# Arabidopsis thaliana CER2 – Protein ECERIFERUM 2

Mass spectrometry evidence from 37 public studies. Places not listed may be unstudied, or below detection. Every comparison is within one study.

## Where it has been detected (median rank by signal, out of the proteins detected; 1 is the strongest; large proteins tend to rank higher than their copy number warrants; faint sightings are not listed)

  leaf epidermis	rank 440 of 3700 (1 study)
  leaf epidermis (Arabidopsis thaliana with Fusarium graminearum)	rank 590 of 3600 (1 study)
  seedling	rank 1300 of 4700 (15 studies, middle half 1100 to 1900)
  whole plant	rank 1400 of 4600 (5 studies, 1400 to 4700)
  shoot	rank 1400 of 4400 (5 studies, 920 to 2100)
  leaf	rank 1500 of 3000 (6 studies, 540 to 1700)
  rosette	rank 2000 of 3800 (3 studies, 950 to 3800)

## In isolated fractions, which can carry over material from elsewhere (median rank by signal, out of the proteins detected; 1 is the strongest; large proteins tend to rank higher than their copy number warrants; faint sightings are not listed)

  hypocotyl, cytosol	rank 320 of 2900 (1 study)
  cotyledon, soluble fraction	rank 360 of 1800 (1 study)
  inflorescence, nuclei-enriched extract	rank 810 of 3200 (1 study)

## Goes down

  leaves of 28-day-old Arabidopsis thaliana plants | pNHP2 line vs wild type | 1.8-fold (n=3)
  whole seedlings of Arabidopsis thaliana Col-0 grown 3 days in the dark | 48 h white light vs 0 h (etiolated) | 1.8-fold (n=3)
  whole seedlings of Arabidopsis thaliana Col-0 grown 3 days in the dark | 72 h white light vs 0 h (etiolated) | 1.8-fold (n=3)
  whole Arabidopsis thaliana plants | var1-1 mutant vs wild type, under cold stress at 12 °C | 2.2-fold (n=3)